## rnk Nucleoside diphosphate kinase regulator, Pseudomonas aeruginosa

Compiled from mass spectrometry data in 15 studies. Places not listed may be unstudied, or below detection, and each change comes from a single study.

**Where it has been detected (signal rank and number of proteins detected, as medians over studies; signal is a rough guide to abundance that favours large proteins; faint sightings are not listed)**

* cultured cells — #440 of 2900 (12 studies, middle half 320 to 740)
* intracellular in epithelial cells (Pseudomonas aeruginosa with Homo sapiens) — #1000 of 4200 (1 study)
* pellicle biofilm — #700 of 1800 (1 study)
* cultured cells (Pseudomonas aeruginosa with Pseudomonas phage phiKZ) — #1200 of 3000 (2 studies, 1100 to 1200)

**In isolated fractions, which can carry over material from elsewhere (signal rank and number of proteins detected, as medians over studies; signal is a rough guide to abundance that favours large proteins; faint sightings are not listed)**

* cultured cells, soluble fraction — #210 of 2200 (1 study)

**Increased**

* Pseudomonas aeruginosa cultured in LB medium to early stationary phase | oxaborole-resistant mutant 10 vs wild type | 2.6-fold (n=4)
* Pseudomonas aeruginosa cultured in LB medium to early stationary phase | oxaborole-resistant mutant 11 vs wild type | 2.1-fold (n=4)